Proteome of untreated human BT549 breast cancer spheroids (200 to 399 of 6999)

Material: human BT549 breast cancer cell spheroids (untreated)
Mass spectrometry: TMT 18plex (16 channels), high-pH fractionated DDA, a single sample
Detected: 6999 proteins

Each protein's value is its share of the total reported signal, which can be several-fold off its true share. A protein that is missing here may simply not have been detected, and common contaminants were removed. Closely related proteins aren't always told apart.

200. VDAC1 Non-selective voltage-gated ion channel VDAC1  760 ppm
201. CCT6A T-complex protein 1 subunit zeta  750 ppm
202. PLD3 5'-3' exonuclease PLD3  750 ppm
203. PFN1 Profilin-1  750 ppm
204. RPS18 Small ribosomal subunit protein uS13  750 ppm
205. NME2 Nucleoside diphosphate kinase B  750 ppm
206. RPS3 Small ribosomal subunit protein uS3  740 ppm
207. PHB2 Prohibitin-2  740 ppm
208. TFRC Transferrin receptor protein 1  740 ppm
209. CTNNA1 Catenin alpha-1  730 ppm
210. IMMT MICOS complex subunit MIC60  730 ppm
211. GOT2 Aspartate aminotransferase, mitochondrial  730 ppm
212. GDI2 Rab GDP dissociation inhibitor beta  730 ppm
213. CCT8 T-complex protein 1 subunit theta  730 ppm
214. HADHA Trifunctional enzyme subunit alpha, mitochondrial  720 ppm
215. PARK7 Parkinson disease protein 7  720 ppm
216. ACO2 Aconitate hydratase, mitochondrial  720 ppm
217. G6PD Glucose-6-phosphate 1-dehydrogenase  720 ppm
218. MVP Major vault protein  720 ppm
219. SPTBN1 Spectrin beta chain, non-erythrocytic 1  710 ppm
220. UTRN Utrophin  700 ppm
221. LMNB2 Lamin-B2  700 ppm
222. ANXA4 Annexin A4  700 ppm
223. CLU Clusterin  700 ppm
224. FBL rRNA 2'-O-methyltransferase fibrillarin  690 ppm
225. VDAC3 Non-selective voltage-gated ion channel VDAC3  690 ppm
226. MYL6 Myosin light polypeptide 6  690 ppm
227. SNX3 Sorting nexin-3  680 ppm
228. GTF2I General transcription factor II-I  680 ppm
229. TUFM Elongation factor Tu, mitochondrial  680 ppm
230. DDX39B Spliceosome RNA helicase DDX39B  680 ppm
231. HDLBP Vigilin  680 ppm
232. COL1A2 Collagen alpha-2(I) chain  670 ppm
233. SERBP1 SERPINE1 mRNA-binding protein 1  670 ppm
234. RAB1A Ras-related protein Rab-1A  670 ppm
235. PLOD1 Procollagen-lysine,2-oxoglutarate 5-dioxygenase 1  670 ppm
236. XPO1 Exportin-1  670 ppm
237. TOP2B DNA topoisomerase 2-beta  670 ppm
238. SNRNP200 U5 small nuclear ribonucleoprotein 200 kDa helicase  670 ppm
239. DDOST Dolichyl-diphosphooligosaccharide--protein glycosyltransferase 48 kDa subunit  670 ppm
240. NUDC Nuclear migration protein nudC  660 ppm
241. DDB1 DNA damage-binding protein 1  660 ppm
242. RDX Radixin  650 ppm
243. PSMC1 26S proteasome regulatory subunit 4  650 ppm
244. APMAP Adipocyte plasma membrane-associated protein  650 ppm
245. ALCAM CD166 antigen  650 ppm
246. GART Trifunctional purine biosynthetic protein adenosine-3  650 ppm
247. PDS5B Sister chromatid cohesion protein PDS5 homolog B  640 ppm
248. ACIN1 Apoptotic chromatin condensation inducer in the nucleus  640 ppm
249. AHCY Adenosylhomocysteinase  640 ppm
250. SMARCA5 SWI/SNF-related matrix-associated actin-dependent regulator of chromatin subfamily A member 5  640 ppm
251. MDH2 Malate dehydrogenase, mitochondrial  630 ppm
252. RPS10 Small ribosomal subunit protein eS10  630 ppm
253. NNT NAD(P) transhydrogenase, mitochondrial  630 ppm
254. SF3B2 Splicing factor 3B subunit 2  630 ppm
255. DNAJC8 DnaJ homolog subfamily C member 8  630 ppm
256. PTBP1 Polypyrimidine tract-binding protein 1  620 ppm
257. SLC25A3 Solute carrier family 25 member 3  620 ppm
258. POR NADPH--cytochrome P450 reductase  620 ppm
259. P4HA1 Prolyl 4-hydroxylase subunit alpha-1  620 ppm
260. APOE Apolipoprotein E  620 ppm
261. H3C15 Histone H3.2  620 ppm
262. PRDX6 Peroxiredoxin-6  620 ppm
263. RPS4X Small ribosomal subunit protein eS4, X isoform  620 ppm
264. CACYBP Calcyclin-binding protein  620 ppm
265. ALDH18A1 Delta-1-pyrroline-5-carboxylate synthase  620 ppm
266. KHSRP Far upstream element-binding protein 2  610 ppm
267. WDR1 WD repeat-containing protein 1  610 ppm
268. PSMD2 26S proteasome non-ATPase regulatory subunit 2  610 ppm
269. TCP1 T-complex protein 1 subunit alpha  610 ppm
270. RPL17 Large ribosomal subunit protein uL22  610 ppm
271. RACK1 Small ribosomal subunit protein RACK1  610 ppm
272. EIF2S3 Eukaryotic translation initiation factor 2 subunit 3  610 ppm
273. MARCKS Myristoylated alanine-rich C-kinase substrate  610 ppm
274. RAD50 DNA repair protein RAD50  610 ppm
275. MCM4 DNA replication licensing factor MCM4  610 ppm
276. RPLP0 Large ribosomal subunit protein uL10  610 ppm
277. AP3B1 AP-3 complex subunit beta-1  600 ppm
278. COPA Coatomer subunit alpha  600 ppm
279. PGAM1 Phosphoglycerate mutase 1  600 ppm
280. MCM5 DNA replication licensing factor MCM5  600 ppm
281. YARS1 Tyrosine--tRNA ligase, cytoplasmic  600 ppm
282. CAMK2D Calcium/calmodulin-dependent protein kinase type II subunit delta  600 ppm
283. SYNCRIP Heterogeneous nuclear ribonucleoprotein Q  590 ppm
284. PGM1 Phosphoglucomutase-1  590 ppm
285. RPN2 Dolichyl-diphosphooligosaccharide--protein glycosyltransferase subunit 2  590 ppm
286. AARS1 Alanine--tRNA ligase, cytoplasmic  590 ppm
287. QARS1 Glutamine--tRNA ligase  580 ppm
288. RAB7A Ras-related protein Rab-7a  580 ppm
289. STOM Stomatin  580 ppm
290. HADHB Trifunctional enzyme subunit beta, mitochondrial  580 ppm
291. EZR Ezrin  570 ppm
292. CHD4 Chromodomain-helicase-DNA-binding protein 4  570 ppm
293. DHX15 ATP-dependent RNA helicase DHX15  570 ppm
294. GSTO1 Glutathione S-transferase omega-1  570 ppm
295. ADAR Double-stranded RNA-specific adenosine deaminase  570 ppm
296. RPL21 Large ribosomal subunit protein eL21  560 ppm
297. ATP1B3 Sodium/potassium-transporting ATPase subunit beta-3  560 ppm
298. LARS1 Leucine--tRNA ligase, cytoplasmic  560 ppm
299. STOML2 Stomatin-like protein 2, mitochondrial  560 ppm
300. IMPDH2 Inosine-5'-monophosphate dehydrogenase 2  560 ppm
301. MDH1 Malate dehydrogenase, cytoplasmic  560 ppm
302. PPP2R1A Serine/threonine-protein phosphatase 2A 65 kDa regulatory subunit A alpha isoform  560 ppm
303. ILF2 Interleukin enhancer-binding factor 2  550 ppm
304. AP2A1 AP-2 complex subunit alpha-1  550 ppm
305. RALY RNA-binding protein Raly  550 ppm
306. PDIA6 Protein disulfide-isomerase A6  550 ppm
307. ARL8A ADP-ribosylation factor-like protein 8A  550 ppm
308. APEX1 DNA repair nuclease/redox regulator APEX1  550 ppm
309. RAB2A Ras-related protein Rab-2A  550 ppm
310. CCT2 T-complex protein 1 subunit beta  550 ppm
311. ATP2A2 Sarcoplasmic/endoplasmic reticulum calcium ATPase 2  550 ppm
312. RPS13 Small ribosomal subunit protein uS15  550 ppm
313. RPL11 Large ribosomal subunit protein uL5  550 ppm
314. RANBP2 E3 SUMO-protein ligase RanBP2  550 ppm
315. PDIA5 Protein disulfide-isomerase A5  550 ppm
316. WARS1 Tryptophan--tRNA ligase, cytoplasmic  550 ppm
317. LONP1 Lon protease homolog, mitochondrial  550 ppm
318. EIF3C Eukaryotic translation initiation factor 3 subunit C  550 ppm
319. TUBB3 Tubulin beta-3 chain  550 ppm
320. TOP1 DNA topoisomerase 1  540 ppm
321. SMC3 Structural maintenance of chromosomes protein 3  540 ppm
322. ASS1 Argininosuccinate synthase  540 ppm
323. NIBAN2 Protein Niban 2  540 ppm
324. ITGB1 Integrin beta-1  540 ppm
325. DNAJA1 DnaJ homolog subfamily A member 1  540 ppm
326. MCM6 DNA replication licensing factor MCM6  540 ppm
327. RPL7 Large ribosomal subunit protein uL30  540 ppm
328. LGALS3 Galectin-3  540 ppm
329. FTL Ferritin light chain  540 ppm
330. GOLGB1 Golgin subfamily B member 1  530 ppm
331. SDHB Succinate dehydrogenase [ubiquinone] iron-sulfur subunit, mitochondrial  530 ppm
332. CAPN2 Calpain-2 catalytic subunit  530 ppm
333. MTDH Protein LYRIC  530 ppm
334. UQCRC2 Cytochrome b-c1 complex subunit 2, mitochondrial  530 ppm
335. EPHX1 Epoxide hydrolase 1  530 ppm
336. RPS2 Small ribosomal subunit protein uS5  530 ppm
337. UCHL1 Ubiquitin carboxyl-terminal hydrolase isozyme L1  530 ppm
338. RARS1 Arginine--tRNA ligase, cytoplasmic  520 ppm
339. SVIL Supervillin  520 ppm
340. PSME1 Proteasome activator complex subunit 1  520 ppm
341. PCBP1 Poly(rC)-binding protein 1  520 ppm
342. SEC31A Protein transport protein Sec31A  520 ppm
343. HP1BP3 Heterochromatin protein 1-binding protein 3  520 ppm
344. MYO1B Unconventional myosin-Ib  520 ppm
345. PHB1 Prohibitin 1  520 ppm
346. VPS35 Vacuolar protein sorting-associated protein 35  520 ppm
347. MYO1C Unconventional myosin-Ic  520 ppm
348. MIF Macrophage migration inhibitory factor  520 ppm
349. PSAT1 Phosphoserine aminotransferase  520 ppm
350. CCAR2 Cell cycle and apoptosis regulator protein 2  520 ppm
351. CAD Multifunctional protein CAD  520 ppm
352. SF3B1 Splicing factor 3B subunit 1  510 ppm
353. SMC1A Structural maintenance of chromosomes protein 1A  510 ppm
354. PLIN3 Perilipin-3  510 ppm
355. COPG1 Coatomer subunit gamma-1  510 ppm
356. ATP2B1 Plasma membrane calcium-transporting ATPase 1  510 ppm
357. EIF3E Eukaryotic translation initiation factor 3 subunit E  510 ppm
358. SMARCC2 SWI/SNF complex subunit SMARCC2  510 ppm
359. RBBP7 Histone-binding protein RBBP7  510 ppm
360. IPO5 Importin-5  510 ppm
361. H3-3A Histone H3.3  500 ppm
362. SNX9 Sorting nexin-9  500 ppm
363. EEA1 Early endosome antigen 1  500 ppm
364. CKAP5 Cytoskeleton-associated protein 5  500 ppm
365. SRRT Serrate RNA effector molecule homolog  500 ppm
366. UBR4 E3 ubiquitin-protein ligase UBR4  500 ppm
367. BCLAF1 Bcl-2-associated transcription factor 1  500 ppm
368. NAA15 N-alpha-acetyltransferase 15, NatA auxiliary subunit  500 ppm
369. CORO1C Coronin-1C  500 ppm
370. COPB2 Coatomer subunit beta'  500 ppm
371. IARS1 Isoleucine--tRNA ligase, cytoplasmic  500 ppm
372. ACTR3 Actin-related protein 3  500 ppm
373. P4HA2 Prolyl 4-hydroxylase subunit alpha-2  490 ppm
374. DNM2 Dynamin-2  490 ppm
375. RPS11 Small ribosomal subunit protein uS17  490 ppm
376. RPL23A Large ribosomal subunit protein uL23  490 ppm
377. HARS1 Histidine--tRNA ligase, cytoplasmic  490 ppm
378. KIF5B Kinesin-1 heavy chain  490 ppm
379. SMARCC1 SWI/SNF complex subunit SMARCC1  490 ppm
380. RUVBL2 RuvB-like 2  490 ppm
381. DDX3X ATP-dependent RNA helicase DDX3X  490 ppm
382. DIAPH1 Protein diaphanous homolog 1  490 ppm
383. CKAP4 Cytoskeleton-associated protein 4  490 ppm
384. SMC2 Structural maintenance of chromosomes protein 2  480 ppm
385. NDUFS1 NADH-ubiquinone oxidoreductase 75 kDa subunit, mitochondrial  480 ppm
386. FEN1 Flap endonuclease 1  480 ppm
387. TPT1 Translationally-controlled tumor protein  480 ppm
388. PSMD6 26S proteasome non-ATPase regulatory subunit 6  480 ppm
389. CNP 2',3'-cyclic-nucleotide 3'-phosphodiesterase  480 ppm
390. RPL8 Large ribosomal subunit protein uL2  480 ppm
391. RPL13 Large ribosomal subunit protein eL13  480 ppm
392. CTNNB1 Catenin beta-1  480 ppm
393. GMPS GMP synthase [glutamine-hydrolyzing]  480 ppm
394. MAN2A1 Alpha-mannosidase 2  480 ppm
395. TCOF1 Treacle protein  470 ppm
396. THRAP3 Thyroid hormone receptor-associated protein 3  470 ppm
397. SMC4 Structural maintenance of chromosomes protein 4  470 ppm
398. ACO1 Cytoplasmic aconitate hydratase  470 ppm
399. PTMA Prothymosin alpha  470 ppm